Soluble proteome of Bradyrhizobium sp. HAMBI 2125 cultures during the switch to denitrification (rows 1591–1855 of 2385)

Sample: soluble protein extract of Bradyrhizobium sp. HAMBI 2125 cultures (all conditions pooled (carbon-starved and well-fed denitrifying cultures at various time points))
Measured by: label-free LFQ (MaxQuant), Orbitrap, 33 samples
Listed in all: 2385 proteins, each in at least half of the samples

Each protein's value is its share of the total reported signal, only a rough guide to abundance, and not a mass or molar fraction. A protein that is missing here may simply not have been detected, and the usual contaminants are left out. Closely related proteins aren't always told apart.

1591. 376.73.peg.1266_1, Branched-chain acyl-CoA dehydrogenase (EC 1.3.99.12): 91 ppm, found in 29 of 33
1592. 376.73.peg.207_1, hypothetical protein: 91 ppm, found in 20 of 33
1593. 376.73.peg.3219_1, 2-polyprenyl-3-methyl-6-methoxy-1,4-benzoquinol hydroxylase: 90 ppm
1594. 376.73.peg.6433_1, thiamine-phosphate pyrophosphorylase, putative: 90 ppm, found in 27 of 33
1595. 376.73.peg.8504_1, Glycolate dehydrogenase (EC 1.1.99.14), FAD-binding subunit GlcE: 90 ppm, found in 18 of 33
1596. 376.73.peg.5222_1, Putative monooxygenase: 90 ppm, found in 18 of 33
1597. 376.73.peg.8449_1, Positive regulator of CheA protein activity (CheW): 90 ppm, found in 22 of 33
1598. 376.73.peg.8271_1, Uncharacterized protein EC-HemY in Proteobacteria (unrelated to HemY-type PPO in GramPositives): 90 ppm
1599. 376.73.peg.513_1, hypothetical protein: 90 ppm, found in 32 of 33
1600. 376.73.peg.2932_1, hypothetical protein: 90 ppm, found in 25 of 33
1601. 376.73.peg.4556_1, Enoyl-CoA hydratase (EC 4.2.1.17): 90 ppm, found in 18 of 33
1602. 376.73.peg.6779_1, Lipolytic enzyme, G-D-S-L family precursor: 90 ppm, found in 21 of 33
1603. 376.73.peg.7464_1, Decaprenyl diphosphate synthase (EC 2.5.1.91): 90 ppm
1604. 376.73.peg.3778_1, MBL-fold metallo-hydrolase superfamily: 89 ppm, found in 28 of 33
1605. 376.73.peg.6437_1, RND efflux system, membrane fusion protein: 89 ppm, found in 19 of 33
1606. 376.73.peg.7752_1, ABC transporter, substrate-binding protein (cluster 3, basic aa/glutamine/opines): 89 ppm, found in 18 of 33
1607. 376.73.peg.5922_1, Cytochrome c heme lyase subunit CcmH: 89 ppm, found in 30 of 33
1608. 376.73.peg.4892_1, 2-polyprenyl-6-methoxyphenol hydroxylase and related FAD-dependent oxidoreductases: 89 ppm, found in 26 of 33
1609. 376.73.peg.3855_1, Prephenate dehydratase-associated ABC transporter, substrate-binding protein: 88 ppm, found in 32 of 33
1610. 376.73.peg.3443_1, Signal transduction histidine kinase CheA: 88 ppm
1611. 376.73.peg.1498_1, Two-component system sensor histidine kinase/response regulator hybrid: 88 ppm
1612. 376.73.peg.2172_1, Arsenate reductase (EC 1.20.4.1) glutaredoxin-coupled, glutaredoxin-like family: 88 ppm
1613. 376.73.peg.3558_1, Dihydroorotate dehydrogenase (quinone) (EC 1.3.5.2): 88 ppm
1614. 376.73.peg.8172_1, 2-polyprenyl-6-methoxyphenol hydroxylase and related FAD-dependent oxidoreductases: 88 ppm, found in 32 of 33
1615. 376.73.peg.7713_1, hypothetical protein: 88 ppm, found in 29 of 33
1616. 376.73.peg.7696_1, hypothetical protein: 88 ppm, found in 19 of 33
1617. 376.73.peg.5377_1, Copper metallochaperone PCu(A)C, inserts Cu(I) into cytochrome oxidase subunit II / YtkA-like: 88 ppm, found in 19 of 33
1618. 376.73.peg.4545_1, Putative polysaccharide deacetylase: 88 ppm, found in 29 of 33
1619. 376.73.peg.8007_1, D-2-hydroxyglutarate dehydrogenase (EC 1.1.99.2): 87 ppm, found in 32 of 33
1620. 376.73.peg.4627_1, PaaD-like protein (DUF59) involved in Fe-S cluster assembly: 87 ppm, found in 27 of 33
1621. 376.73.peg.7541_1, Ligand-binding SRPBCC domain protein family: 87 ppm, found in 32 of 33
1622. 376.73.peg.6418_1, Ribosome hibernation promoting factor Hpf: 87 ppm, found in 21 of 33
1623. 376.73.peg.18_1, glutamine synthetase family protein: 87 ppm, found in 19 of 33
1624. 376.73.peg.244_1, Transcriptional regulator, AsnC family: 87 ppm, found in 32 of 33
1625. 376.73.peg.1032_1, Trans-aconitate 2-methyltransferase (EC 2.1.1.144): 86 ppm, found in 28 of 33
1626. 376.73.peg.2490_1, Epoxide hydrolase (EC 3.3.2.9): 86 ppm, found in 18 of 33
1627. 376.73.peg.7282_1, FIG111991: hypothetical protein: 86 ppm, found in 27 of 33
1628. 376.73.peg.950_1, Gluconolactonase (EC 3.1.1.17): 86 ppm, found in 20 of 33
1629. 376.73.peg.5620_1, putative hydolase: 86 ppm
1630. 376.73.peg.2358_1, 4-alpha-glucanotransferase (amylomaltase) (EC 2.4.1.25): 86 ppm
1631. 376.73.peg.7417_1, Flagellum biosynthesis repressor protein FlbT: 86 ppm, found in 18 of 33
1632. 376.73.peg.5544_1, Oxidoreductase: 86 ppm
1633. 376.73.peg.4719_1, Putative oxidoreductase: 86 ppm, found in 32 of 33
1634. 376.73.peg.7675_1, Phosphate transport system regulatory protein PhoU: 86 ppm
1635. 376.73.peg.5923_1, Cytochrome c-type biogenesis protein CcmE, heme chaperone: 85 ppm, found in 17 of 33
1636. 376.73.peg.6229_1, Ferrichrome-iron receptor: 85 ppm, found in 22 of 33
1637. 376.73.peg.2865_1, hypothetical protein: 85 ppm
1638. 376.73.peg.5248_1, Membrane-bound lytic murein transglycosylase B: 85 ppm, found in 30 of 33
1639. 376.73.peg.3534_1, DNA polymerase I (EC 2.7.7.7): 85 ppm
1640. 376.73.peg.1767_1, Uncharacterized membrane-anchored protein: 85 ppm
1641. 376.73.peg.7013_1, hypothetical protein: 85 ppm, found in 23 of 33
1642. 376.73.peg.1820_1, D-glycero-beta-D-manno-heptose-1,7-bisphosphate 7-phosphatase (EC 3.1.3.82): 85 ppm, found in 32 of 33
1643. 376.73.peg.6827_1, Threonine dehydratase, catabolic (EC 4.3.1.19) @ L-serine dehydratase, (PLP)-dependent (EC 4.3.1.17): 85 ppm, found in 31 of 33
1644. 376.73.peg.7264_1, ABC transporter, permease protein 1 (cluster 4, leucine/isoleucine/valine/benzoate): 85 ppm, found in 30 of 33
1645. 376.73.peg.2827_1, Coenzyme F420-dependent N5,N10-methylene tetrahydromethanopterin reductase and related flavin-dependent oxidoreductases: 85 ppm
1646. 376.73.peg.4815_1, pyridoxal-phosphate dependent enzyme family protein: 85 ppm, found in 31 of 33
1647. 376.73.peg.1757_1, Acetamidase/Formamidase: 84 ppm, found in 30 of 33
1648. 376.73.peg.3418_1, Serine/threonine protein phosphatase (EC 3.1.3.16): 84 ppm, found in 20 of 33
1649. 376.73.peg.2362_1, Limit dextrin alpha-1,6-maltotetraose-hydrolase (EC 3.2.1.196): 84 ppm, found in 27 of 33
1650. 376.73.peg.8362_1, D-arabinose 5-phosphate isomerase (EC 5.3.1.13): 84 ppm, found in 32 of 33
1651. 376.73.peg.2217_1, hypothetical protein: 84 ppm, found in 18 of 33
1652. 376.73.peg.7154_1, Rrf2-linked NADH-flavin reductase: 84 ppm, found in 29 of 33
1653. 376.73.peg.3197_1, 16S rRNA (cytosine(967)-C(5))-methyltransferase (EC 2.1.1.176): 84 ppm
1654. 376.73.peg.7363_1, Succinate dehydrogenase cytochrome b-556 subunit: 84 ppm, found in 30 of 33
1655. 376.73.peg.939_1, TRAP-type C4-dicarboxylate transport system, periplasmic component: 84 ppm, found in 19 of 33
1656. 376.73.peg.5342_1, NADH-ubiquinone oxidoreductase chain N (EC 1.6.5.3): 84 ppm, found in 25 of 33
1657. 376.73.peg.2897_1, D-beta-hydroxybutyrate dehydrogenase (EC 1.1.1.30): 84 ppm, found in 18 of 33
1658. 376.73.peg.3721_1, 2-dehydro-3-deoxygluconokinase (EC 2.7.1.45): 84 ppm, found in 32 of 33
1659. 376.73.peg.5345_1, Methylmalonyl-CoA epimerase (EC 5.1.99.1) @ Ethylmalonyl-CoA epimerase: 83 ppm
1660. 376.73.peg.4642_1, Putative methyl-accepting chemotaxis protein: 83 ppm
1661. 376.73.peg.3088_1: 83 ppm, found in 26 of 33
1662. 376.73.peg.6626_1, Branched-chain amino acid transport system permease protein LivM (TC 3.A.1.4.1): 83 ppm, found in 17 of 33
1663. 376.73.peg.3201_1, Gamma-glutamyltranspeptidase (EC 2.3.2.2) @ Glutathione hydrolase (EC 3.4.19.13): 83 ppm, found in 21 of 33
1664. 376.73.peg.4095_1, 2-oxo-4-hydroxy-4-carboxy-5-ureidoimidazoline (OHCU) decarboxylase (EC 4.1.1.97) / 5-hydroxyisourate hydrolase (EC 3.5.2.17): 83 ppm, found in 29 of 33
1665. 376.73.peg.7083_1, Amine oxidase, flavin-containing: 83 ppm, found in 29 of 33
1666. 376.73.peg.7127_1, Valine--pyruvate aminotransferase (EC 2.6.1.66): 83 ppm
1667. 376.73.peg.4196_1, Benzoyl-CoA-dihydrodiol lyase (EC 4.1.2.44): 83 ppm, found in 31 of 33
1668. 376.73.peg.6792_1, Phosphocarrier protein kinase/phosphorylase, nitrogen regulation associated: 83 ppm, found in 32 of 33
1669. 376.73.peg.833_1, 3-oxoacyl-[acyl-carrier protein] reductase (EC 1.1.1.100): 82 ppm, found in 31 of 33
1670. 376.73.peg.3305_1, Cytochrome c oxidase polypeptide I (EC 1.9.3.1): 82 ppm, found in 20 of 33
1671. 376.73.peg.4403_1, Ferrous iron transport protein B: 82 ppm
1672. 376.73.peg.5990_1, Gentisate 1,2-dioxygenase (EC 1.13.11.4): 82 ppm, found in 20 of 33
1673. 376.73.peg.8100_1, Protein QmcA (possibly involved in integral membrane quality control): 82 ppm
1674. 376.73.peg.7120_1, Two-component system sensor histidine kinase: 82 ppm, found in 28 of 33
1675. 376.73.peg.3718_1, ABC transporter, permease protein 1 (cluster 1, maltose/g3p/polyamine/iron): 82 ppm, found in 19 of 33
1676. 376.73.peg.2673_1, Uncharacterized conserved protein YfiP, contains DTW domain: 82 ppm, found in 25 of 33
1677. 376.73.peg.3516_1, Recombination protein RecR: 82 ppm, found in 31 of 33
1678. 376.73.peg.3128_1, FMN adenylyltransferase (EC 2.7.7.2) / Riboflavin kinase (EC 2.7.1.26): 82 ppm, found in 30 of 33
1679. 376.73.peg.4195_1, Benzoyl-CoA oxygenase component B: 82 ppm
1680. 376.73.peg.4350_1, hypothetical protein: 82 ppm, found in 29 of 33
1681. 376.73.peg.2068_1, hypothetical protein: 82 ppm, found in 32 of 33
1682. 376.73.peg.3801_1, Cytochrome c heme lyase subunit CcmL: 82 ppm, found in 22 of 33
1683. 376.73.peg.4821_1, Putative diheme cytochrome c-553: 82 ppm, found in 32 of 33
1684. 376.73.peg.5941_1, Enoyl-CoA hydratase (EC 4.2.1.17): 82 ppm, found in 29 of 33
1685. 376.73.peg.3291_1, hypothetical protein: 82 ppm, found in 18 of 33
1686. 376.73.peg.5114_1, Beta-(1--2)glucan export ATP-binding/permease protein NdvA (EC 3.6.3.42): 81 ppm, found in 31 of 33
1687. 376.73.peg.5048_1, Phosphoglycolate phosphatase (EC 3.1.3.18): 81 ppm
1688. 376.73.peg.1832_1, D,D-heptose 7-phosphate kinase: 81 ppm, found in 29 of 33
1689. 376.73.peg.6644_1, NifU protein: 81 ppm, found in 24 of 33
1690. 376.73.peg.6752_1, Amidase clustered with urea ABC transporter and nitrile hydratase functions: 81 ppm, found in 18 of 33
1691. 376.73.peg.690_1, Iron-containing alcohol dehydrogenase: 81 ppm, found in 32 of 33
1692. 376.73.peg.5331_1, hypothetical protein: 81 ppm
1693. 376.73.peg.952_1, Pyruvate dehydrogenase E1 component like: 81 ppm, found in 23 of 33
1694. 376.73.peg.2481_1, Gamma-glutamyltranspeptidase (EC 2.3.2.2) @ Glutathione hydrolase (EC 3.4.19.13): 81 ppm, found in 18 of 33
1695. 376.73.peg.7035_1, Pyridoxal-5-phosphate-dependent enzyme beta superfamily (fold type II): 80 ppm, found in 18 of 33
1696. 376.73.peg.7979_1, Homoserine kinase (EC 2.7.1.39): 80 ppm
1697. 376.73.peg.989_1, Transcriptional regulator: 80 ppm, found in 32 of 33
1698. 376.73.peg.1835_1, Mannose-6-phosphate isomerase (EC 5.3.1.8): 80 ppm
1699. 376.73.peg.4904_1, OmpA-like transmembrane domain: 80 ppm, found in 18 of 33
1700. 376.73.peg.2650_1, Putative diheme cytochrome c-553: 80 ppm, found in 26 of 33
1701. 376.73.peg.3849_1, NLP/P60 family lipoprotein: 80 ppm
1702. 376.73.peg.2353_1, Glucose-6-phosphate 1-dehydrogenase (EC 1.1.1.49): 80 ppm, found in 27 of 33
1703. 376.73.peg.7219_1, hypothetical protein: 80 ppm, found in 20 of 33
1704. 376.73.peg.7906_1, Putative amidase amiC (EC 3.5.1.4): 80 ppm
1705. 376.73.peg.7357_1, methyltransferase, FkbM family domain protein: 80 ppm, found in 31 of 33
1706. 376.73.peg.3336_1, 3-dehydroquinate dehydratase II (EC 4.2.1.10): 80 ppm, found in 18 of 33
1707. 376.73.peg.6628_1, Branched-chain amino acid transport ATP-binding protein LivF (TC 3.A.1.4.1): 79 ppm, found in 32 of 33
1708. 376.73.peg.8307_1, Glycolate dehydrogenase (EC 1.1.99.14), subunit GlcD: 79 ppm, found in 30 of 33
1709. 376.73.peg.5218_1, 16 kDa heat shock protein A: 79 ppm, found in 23 of 33
1710. 376.73.peg.8268_1, N(6)-L-threonylcarbamoyladenine synthase (EC 2.3.1.234): 79 ppm, found in 18 of 33
1711. 376.73.peg.3005_1, Xanthine and CO dehydrogenases maturation factor, XdhC/CoxF family: 79 ppm, found in 29 of 33
1712. 376.73.peg.7024_1, hypothetical protein: 79 ppm, found in 18 of 33
1713. 376.73.peg.3880_1, ABC transporter, substrate-binding protein (cluster 4, leucine/isoleucine/valine/benzoate): 79 ppm, found in 18 of 33
1714. 376.73.peg.6118_1, D-malate dehydrogenase [decarboxylating] (EC 1.1.1.83): 79 ppm, found in 26 of 33
1715. 376.73.peg.7997_1, hypothetical protein: 79 ppm, found in 32 of 33
1716. 376.73.peg.7685_1, ABC transporter, substrate-binding protein (cluster 4, leucine/isoleucine/valine/benzoate): 79 ppm, found in 21 of 33
1717. 376.73.peg.5466_1, hypothetical protein: 79 ppm, found in 32 of 33
1718. 376.73.peg.5172_1, Nitrous oxide reductase maturation protein NosR: 79 ppm, found in 32 of 33
1719. 376.73.peg.5588_1, Methylthioribose-1-phosphate isomerase (EC 5.3.1.23): 78 ppm, found in 24 of 33
1720. 376.73.peg.4841_1, putative capsular polysaccharide biosynthesis protein: 78 ppm
1721. 376.73.peg.7608_1, Uroporphyrinogen-III methyltransferase (EC 2.1.1.107): 78 ppm
1722. 376.73.peg.5371_1, hypothetical protein: 78 ppm
1723. 376.73.peg.2094_1, Putative monooxygenase: 78 ppm, found in 18 of 33
1724. 376.73.peg.1812_1, CMP-N,N-diacetyllegionaminic acid synthase (EC 2.7.7.82): 78 ppm, found in 27 of 33
1725. 376.73.peg.3076_1, BUG/TctC family periplasmic protein: 78 ppm, found in 31 of 33
1726. 376.73.peg.4210_1, Ferrichrome-iron receptor: 78 ppm, found in 32 of 33
1727. 376.73.peg.3898_1, Two-component transcriptional response regulator, LuxR family: 78 ppm, found in 18 of 33
1728. 376.73.peg.181_1, hypothetical protein: 78 ppm, found in 31 of 33
1729. 376.73.peg.6754_1, Urea ABC transporter, substrate binding protein UrtA: 78 ppm, found in 19 of 33
1730. 376.73.peg.2823_1, Glutamate Aspartate transport system permease protein GltK (TC 3.A.1.3.4): 78 ppm, found in 18 of 33
1731. 376.73.peg.7606_1, Precorrin-6A synthase (deacetylating) (EC 2.1.1.152): 78 ppm
1732. 376.73.peg.8103_1, Ferrochelatase, protoheme ferro-lyase (EC 4.99.1.1): 77 ppm, found in 32 of 33
1733. 376.73.peg.6627_1, Branched-chain amino acid transport ATP-binding protein LivG (TC 3.A.1.4.1): 77 ppm, found in 27 of 33
1734. 376.73.peg.3327_1, UPF0047 protein YjbQ: 77 ppm, found in 32 of 33
1735. 376.73.peg.5000_1, NADPH-dependent 7-cyano-7-deazaguanine reductase (EC 1.7.1.13): 77 ppm, found in 28 of 33
1736. 376.73.peg.4402_1, Ferrous iron transport protein A: 77 ppm, found in 24 of 33
1737. 376.73.peg.2222_1, hypothetical protein: 76 ppm, found in 20 of 33
1738. 376.73.peg.4843_1, ADP-heptose synthase (EC 2.7.-.-) / D-glycero-beta-D-manno-heptose 7-phosphate kinase: 76 ppm
1739. 376.73.peg.5974_1, hypothetical protein: 76 ppm, found in 17 of 33
1740. 376.73.peg.1847_1, hypothetical protein: 76 ppm, found in 19 of 33
1741. 376.73.peg.1727_1, hypothetical protein: 76 ppm, found in 20 of 33
1742. 376.73.peg.1639_1, hypothetical protein: 76 ppm, found in 25 of 33
1743. 376.73.peg.8332_1, Alkanal monooxygenase alpha chain (EC 1.14.14.3): 76 ppm, found in 32 of 33
1744. 376.73.peg.6378_1, RidA/YER057c/UK114 superfamily protein: 76 ppm, found in 20 of 33
1745. 376.73.peg.1018_1, CBS domain protein: 76 ppm, found in 25 of 33
1746. 376.73.peg.1334_1, D-3-phosphoglycerate dehydrogenase (EC 1.1.1.95): 75 ppm, found in 29 of 33
1747. 376.73.peg.1935_1, hypothetical protein: 75 ppm
1748. 376.73.peg.4231_1, NADH dehydrogenase (EC 1.6.99.3): 75 ppm, found in 17 of 33
1749. 376.73.peg.3096_1, hypothetical protein: 75 ppm, found in 18 of 33
1750. 376.73.peg.156_1, hypothetical protein: 75 ppm, found in 24 of 33
1751. 376.73.peg.2025_1, Uncharacterized glutathione S-transferase-like protein: 74 ppm
1752. 376.73.peg.8037_1, hypothetical protein: 74 ppm, found in 31 of 33
1753. 376.73.peg.3999_1, RND efflux system, membrane fusion protein: 74 ppm, found in 18 of 33
1754. 376.73.peg.8425_1, hypothetical protein: 74 ppm, found in 21 of 33
1755. 376.73.peg.3669_1, Prolyl endopeptidase (EC 3.4.21.26): 74 ppm, found in 32 of 33
1756. 376.73.peg.3211_1, Uncharacterized protein, similar to the N-terminal domain of Lon protease: 74 ppm
1757. 376.73.peg.1927_1, hypothetical protein: 74 ppm, found in 31 of 33
1758. 376.73.peg.8043_1, Xylose isomerase (EC 5.3.1.5): 74 ppm, found in 18 of 33
1759. 376.73.peg.4248_1, Hydroxyproline dehydratase putative: 74 ppm, found in 32 of 33
1760. 376.73.peg.3131_1, hypothetical protein: 74 ppm, found in 32 of 33
1761. 376.73.peg.1975_1, FIG00442920: hypothetical protein: 74 ppm, found in 31 of 33
1762. 376.73.peg.7344_1, Flagellar basal body-associated protein FliL: 74 ppm, found in 18 of 33
1763. 376.73.peg.3921_1, hypothetical protein: 74 ppm, found in 18 of 33
1764. 376.73.peg.4736_1, Transketolase, N-terminal section (EC 2.2.1.1): 73 ppm, found in 19 of 33
1765. 376.73.peg.7036_1, hypothetical protein: 73 ppm, found in 18 of 33
1766. 376.73.peg.5828_1, Integration host factor beta subunit: 73 ppm, found in 18 of 33
1767. 376.73.peg.2656_1, Lipoyl synthase (EC 2.8.1.8): 73 ppm, found in 17 of 33
1768. 376.73.peg.23_1, O-acetylhomoserine sulfhydrylase (EC 2.5.1.49) / O-succinylhomoserine sulfhydrylase (EC 2.5.1.48): 73 ppm, found in 22 of 33
1769. 376.73.peg.6542_1, Sorbitol dehydrogenase (EC 1.1.1.14): 73 ppm, found in 18 of 33
1770. 376.73.peg.4180_1, hypothetical protein: 73 ppm, found in 18 of 33
1771. 376.73.peg.8215_1, hypothetical protein: 73 ppm, found in 18 of 33
1772. 376.73.peg.5173_1, hypothetical protein: 72 ppm, found in 32 of 33
1773. 376.73.peg.2938_1, Acetohydroxy acid synthase: 72 ppm, found in 30 of 33
1774. 376.73.peg.6097_1, DNA ligase (NAD(+)) (EC 6.5.1.2): 72 ppm, found in 32 of 33
1775. 376.73.peg.205_1, hypothetical protein: 72 ppm, found in 18 of 33
1776. 376.73.peg.3740_1, D-2-hydroxyglutarate dehydrogenase (EC 1.1.99.2): 72 ppm, found in 18 of 33
1777. 376.73.peg.3490_1, Phosphate:acyl-ACP acyltransferase PlsX (EC 2.3.1.n2): 72 ppm
1778. 376.73.peg.4334_1, Acyl-CoA dehydrogenase, long-chain specific (EC 1.3.8.8): 72 ppm, found in 27 of 33
1779. 376.73.peg.1632_1, putative ATP-dependent protease: 72 ppm, found in 32 of 33
1780. 376.73.peg.5094_1, hypothetical protein: 72 ppm, found in 29 of 33
1781. 376.73.peg.5814_1, hypothetical protein: 72 ppm, found in 18 of 33
1782. 376.73.peg.6987_1, Nudix hydrolase family protein YffH: 72 ppm
1783. 376.73.peg.4612_1, Ubiquinone biosynthesis regulatory protein kinase UbiB: 72 ppm
1784. 376.73.peg.8176_1, Molybdopterin-guanine dinucleotide biosynthesis protein MobB: 71 ppm, found in 30 of 33
1785. 376.73.peg.3232_1, cAMP-binding proteins - catabolite gene activator and regulatory subunit of cAMP-dependent protein kinases: 71 ppm, found in 30 of 33
1786. 376.73.peg.5685_1, 7-carboxy-7-deazaguanine synthase (EC 4.3.99.3): 71 ppm, found in 32 of 33
1787. 376.73.peg.8106_1, hypothetical protein: 71 ppm, found in 31 of 33
1788. 376.73.peg.5572_1, Two-component system sensor histidine kinase/response regulator hybrid: 71 ppm
1789. 376.73.peg.3852_1, Prephenate dehydratase-associated ABC transporter, ATP-binding protein / Prephenate dehydratase-associated ABC transporter, ATP-binding protein: 71 ppm, found in 32 of 33
1790. 376.73.peg.502_1, hypothetical protein: 71 ppm, found in 28 of 33
1791. 376.73.peg.4887_1, Acyl-CoA dehydrogenase: 71 ppm, found in 20 of 33
1792. 376.73.peg.3695_1, Asp-tRNAAsn/Glu-tRNAGln amidotransferase A subunit and related amidases: 71 ppm, found in 19 of 33
1793. 376.73.peg.8111_1, Holliday junction ATP-dependent DNA helicase RuvA (EC 3.6.4.12): 71 ppm, found in 29 of 33
1794. 376.73.peg.7491_1, Transcriptional regulator, AcrR family: 70 ppm
1795. 376.73.peg.2587_1, hypothetical protein: 70 ppm, found in 22 of 33
1796. 376.73.peg.4207_1, glutamine synthetase family protein: 70 ppm
1797. 376.73.peg.8456_1, hypothetical protein: 70 ppm, found in 18 of 33
1798. 376.73.peg.6313_1, Nicotinamidase (EC 3.5.1.19): 70 ppm, found in 18 of 33
1799. 376.73.peg.4613_1, Phosphopantothenoylcysteine decarboxylase (EC 4.1.1.36) / Phosphopantothenoylcysteine synthetase (EC 6.3.2.5): 70 ppm, found in 18 of 33
1800. 376.73.peg.4391_1, Thymidylate synthase (EC 2.1.1.45): 70 ppm, found in 23 of 33
1801. 376.73.peg.3863_1, hypothetical protein: 70 ppm, found in 23 of 33
1802. 376.73.peg.4891_1, Anthraniloyl-CoA monooxygenase (EC 1.14.13.40): 70 ppm
1803. 376.73.peg.6256_1, FIG00443633: hypothetical protein: 70 ppm, found in 29 of 33
1804. 376.73.peg.6027_1, Nitrogen regulation protein NtrY (EC 2.7.3.-): 69 ppm
1805. 376.73.peg.3184_1, Glycerol-3-phosphate dehydrogenase: 69 ppm, found in 32 of 33
1806. 376.73.peg.4697_1, Acyl-coenzyme A synthetases/AMP-(fatty) acid ligases: 69 ppm, found in 18 of 33
1807. 376.73.peg.3192_1, Methyl-accepting chemotaxis protein: 69 ppm, found in 21 of 33
1808. 376.73.peg.7184_1, Epoxide hydrolase (EC 3.3.2.9): 69 ppm, found in 31 of 33
1809. 376.73.peg.484_1, hypothetical protein: 69 ppm, found in 18 of 33
1810. 376.73.peg.4429_1, ABC transporter, ATP-binding protein: 69 ppm, found in 20 of 33
1811. 376.73.peg.4587_1, tRNA pseudouridine(55) synthase (EC 5.4.99.25): 69 ppm, found in 20 of 33
1812. 376.73.peg.8389_1, hypothetical protein: 69 ppm, found in 19 of 33
1813. 376.73.peg.5953_1, hypothetical protein: 69 ppm, found in 22 of 33
1814. 376.73.peg.1637_1, hypothetical protein: 68 ppm, found in 26 of 33
1815. 376.73.peg.1508_1, Gluconate dehydratase (EC 4.2.1.39): 68 ppm, found in 32 of 33
1816. 376.73.peg.4235_1, SAM-dependent methyltransferase: 68 ppm, found in 18 of 33
1817. 376.73.peg.4874_1, L-carnitine dehydratase/bile acid-inducible protein F: 68 ppm
1818. 376.73.peg.7929_1: 68 ppm, found in 18 of 33
1819. 376.73.peg.4336_1, Putative nitroreductase: 68 ppm, found in 32 of 33
1820. 376.73.peg.7323_1, Tungsten-containing formate dehydrogenase beta subunit: 68 ppm, found in 30 of 33
1821. 376.73.peg.7367_1, Putative oxidoreductase: 68 ppm, found in 25 of 33
1822. 376.73.peg.2156_1, ABC transporter, substrate-binding protein (cluster 4, leucine/isoleucine/valine/benzoate): 67 ppm, found in 32 of 33
1823. 376.73.peg.6044_1, Putative oxidoreductase: 67 ppm, found in 29 of 33
1824. 376.73.peg.5482_1, Septum formation protein Maf: 67 ppm, found in 19 of 33
1825. 376.73.peg.6351_1, beta-(1-3)-glucosyl transferase: 67 ppm, found in 32 of 33
1826. 376.73.peg.2881_1, Sulfite reductase: 67 ppm, found in 32 of 33
1827. 376.73.peg.4896_1, Glutamate Aspartate periplasmic binding protein precursor GltI (TC 3.A.1.3.4): 67 ppm, found in 18 of 33
1828. 376.73.peg.5165_1, hypothetical protein: 66 ppm, found in 18 of 33
1829. 376.73.peg.1984_1, Enoyl-CoA hydratase (EC 4.2.1.17): 66 ppm
1830. 376.73.peg.3378_1, Oxidoreductase: 66 ppm, found in 29 of 33
1831. 376.73.peg.6155_1, Histidine ABC transporter, permease protein (TC 3.A.1): 66 ppm, found in 18 of 33
1832. 376.73.peg.723_1, hypothetical protein: 66 ppm, found in 19 of 33
1833. 376.73.peg.4472_1, glycosyl hydrolase, BNR repeat: 66 ppm, found in 29 of 33
1834. 376.73.peg.4097_1, Xanthine dehydrogenase, FAD binding subunit (EC 1.17.1.4): 66 ppm, found in 20 of 33
1835. 376.73.peg.2201_1, hypothetical protein: 65 ppm, found in 18 of 33
1836. 376.73.peg.2723_1, Beta-phosphoglucomutase (EC 5.4.2.6): 65 ppm, found in 25 of 33
1837. 376.73.peg.4774_1, Aspartate dehydrogenase homolog: 65 ppm, found in 18 of 33
1838. 376.73.peg.7017_1, hypothetical protein: 65 ppm, found in 28 of 33
1839. 376.73.peg.6698_1, hypothetical protein: 65 ppm, found in 18 of 33
1840. 376.73.peg.6819_1, Amidase family protein Atu4441: 64 ppm, found in 26 of 33
1841. 376.73.peg.1314_1, hypothetical protein: 64 ppm, found in 18 of 33
1842. 376.73.peg.7567_1, Demethylmenaquinone methyltransferase-like protein: 64 ppm, found in 28 of 33
1843. 376.73.peg.5989_1, Maleylacetoacetate isomerase (EC 5.2.1.2) @ Glutathione S-transferase, zeta (EC 2.5.1.18): 64 ppm, found in 18 of 33
1844. 376.73.peg.8277_1, Glucose-1-phosphate cytidylyltransferase (EC 2.7.7.33): 64 ppm, found in 17 of 33
1845. 376.73.peg.3838_1, Transcriptional regulator, GntR family: 64 ppm, found in 24 of 33
1846. 376.73.peg.7073_1, 2-hydroxymuconic semialdehyde hydrolase (EC 3.7.1.9): 64 ppm, found in 32 of 33
1847. 376.73.peg.5062_1, hypothetical protein: 64 ppm, found in 32 of 33
1848. 376.73.peg.7756_1, Lead, cadmium, zinc and mercury transporting ATPase (EC 3.6.3.3) (EC 3.6.3.5): 64 ppm
1849. 376.73.peg.1973_1, hypothetical protein: 64 ppm, found in 19 of 33
1850. 376.73.peg.7179_1, COG2740: Predicted nucleic-acid-binding protein implicated in transcription termination / Ribosomal protein L7Ae family protein YlxQ: 63 ppm
1851. 376.73.peg.3708_1, putative TonB-dependent receptor: 63 ppm, found in 31 of 33
1852. 376.73.peg.6436_1, RND efflux system, inner membrane transporter: 63 ppm, found in 25 of 33
1853. 376.73.peg.691_1, 4-hydroxythreonine-4-phosphate dehydrogenase (EC 1.1.1.262): 63 ppm, found in 18 of 33
1854. 376.73.peg.7140_1, Acetyl-CoA synthetase (EC 6.2.1.1): 63 ppm, found in 19 of 33
1855. 376.73.peg.2951_1, Amidase family protein Atu4441: 63 ppm, found in 26 of 33